## GLOD5 Glyoxalase domain containing 5 in Sus scrofa

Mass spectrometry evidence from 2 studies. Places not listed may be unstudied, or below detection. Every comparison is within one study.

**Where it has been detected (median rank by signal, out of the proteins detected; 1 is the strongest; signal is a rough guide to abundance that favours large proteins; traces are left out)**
duodenum [rank 1600 of 3500 (1 study)]
jejunum [rank 1900 of 3500 (1 study)]

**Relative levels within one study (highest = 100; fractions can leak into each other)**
jejunum 100, distal colon 38, proximal colon 34

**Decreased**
jejunum of 7-day-old piglets; PEDV infection vs uninfected control: 1.7x (n=7)

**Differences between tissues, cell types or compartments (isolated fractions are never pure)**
gastrointestinal mucus of adult pig; jejunum vs proximal colon: 2.9x higher (n=3)